**Phosphatidylcholine species in non-nuclear membranes of mouse NIH-3T3 fibroblasts**

NIH-3T3 fibroblasts treated with DMSO vehicle for 48 h were lysed hypotonically and passed through a needle. Nuclei were removed at low speed, and the remaining membranes were pelleted at 100,000×g. Phosphatidylcholine species in this pellet were measured by targeted LC-MS/MS, and each species is named by its two fatty acyl chains.

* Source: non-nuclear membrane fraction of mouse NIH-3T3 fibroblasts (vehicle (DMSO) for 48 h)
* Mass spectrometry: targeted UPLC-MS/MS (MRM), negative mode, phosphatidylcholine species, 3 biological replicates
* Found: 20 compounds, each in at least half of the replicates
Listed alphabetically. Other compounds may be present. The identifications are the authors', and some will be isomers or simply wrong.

* PC 14:0_16:0
* PC 16:0/16:0
* PC 16:0_16:1
* PC 16:0_18:1
* PC 16:0_20:3
* PC 16:0_20:4
* PC 16:0_22:5
* PC 16:0_22:6
* PC 16:1_18:1
* PC 18:0_18:1
* PC 18:0_20:3
* PC 18:0_20:4
* PC 18:0_22:5
* PC 18:0_22:6
* PC 18:1/18:1
* PC 18:1_18:2
* PC 18:1_20:3
* PC 18:1_20:4
* PC 18:1_22:5
* PC 18:1_22:6

Without intermediate spins, this pellet pools plasma membrane with membranes of the endoplasmic reticulum, Golgi, mitochondria and other organelles. Chain positions are mostly unresolved, and same-composition isomers may be reported together.